## Tmem208 (Transmembrane protein 208), Mus musculus

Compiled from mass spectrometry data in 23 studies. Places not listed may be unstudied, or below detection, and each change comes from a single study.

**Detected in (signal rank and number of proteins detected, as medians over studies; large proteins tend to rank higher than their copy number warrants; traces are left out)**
  primary neurons; rank 650 of 9200 (1 study)
  alveolar macrophages; rank 1400 of 4000 (1 study)
  liver-recruited macrophages; rank 1700 of 4600 (1 study)
  pancreas; rank 2200 of 7400 (2 studies, 2100 to 2300)
  cultured microglia; rank 2700 of 7000 (1 study)
  gastric epithelial cells; rank 2400 of 4400 (1 study)
  microglia; rank 4200 of 8300 (2 studies, 4000 to 4400)
  intestinal organoids; rank 3100 of 4600 (1 study)
  liver; rank 4500 of 7200 (7 studies, 1800 to 5000)
  liver sinusoidal endothelial cells; rank 4400 of 6500 (1 study)
  embryonic fibroblasts; rank 5000 of 8300 (2 studies, 4900 to 5100)
  kidney; rank 4500 of 6700 (3 studies, 2600 to 5300)
  brain; rank 5300 of 8300 (2 studies, 4000 to 6600)
  colon; rank 6200 of 8800 (1 study)

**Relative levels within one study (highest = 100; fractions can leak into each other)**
  liver 100, kidney 45, brain 22
  cultured microglia 100, microglia 36, BV-2 cells 7
  liver 100, kidney 67, brain 40

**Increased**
  primary B cells from mouse lymph nodes; activated vs naive: quantified only in Activated control (n=3)
  primary CD4+ T cells from mice transduced with an empty vector; CD3/CD28 activation for 24 h vs non-stimulated, empty vector: 2.3-fold (n=4)
  primary CD4+ T cells from mice transduced with an empty vector; CD3/CD28 activation for 48 h vs non-stimulated, empty vector: 2.5-fold (n=4)

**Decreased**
  liver of male C57BL/6 mice; CCl4 vs olive oil control: 1.3-fold (n=3)

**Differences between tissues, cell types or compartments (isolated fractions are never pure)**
  Mus musculus; kidney vs brain: 1.7-fold higher (n=2)
  Mus musculus; liver vs brain: 4.5-fold higher (n=2)
  Mus musculus; liver vs brain: 2.5-fold higher (n=2)